## Pseudomonas aeruginosa PA0123 (Probable transcriptional regulator) [Q9I709]

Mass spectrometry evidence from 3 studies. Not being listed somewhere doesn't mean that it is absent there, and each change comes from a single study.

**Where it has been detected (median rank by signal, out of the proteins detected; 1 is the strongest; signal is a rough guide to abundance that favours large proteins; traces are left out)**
* cultured cells (Pseudomonas aeruginosa with Pseudomonas phage phiKZ); rank 1900 of 2700 (1 study)
* cultured cells; rank 2500 of 4100 (1 study)

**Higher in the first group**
* oxaborole-resistant mutant 5 vs wild type [Pseudomonas aeruginosa cultured in LB medium to early stationary phase]: 1.8-fold (n=4)
* oxaborole-resistant mutant 7 vs wild type [Pseudomonas aeruginosa cultured in LB medium to early stationary phase]: 2-fold (n=4)
* oxaborole-resistant mutant 10 vs wild type [Pseudomonas aeruginosa cultured in LB medium to early stationary phase]: 2.2-fold (n=4)
* oxaborole-resistant mutant 11 vs wild type [Pseudomonas aeruginosa cultured in LB medium to early stationary phase]: 2.1-fold (n=4)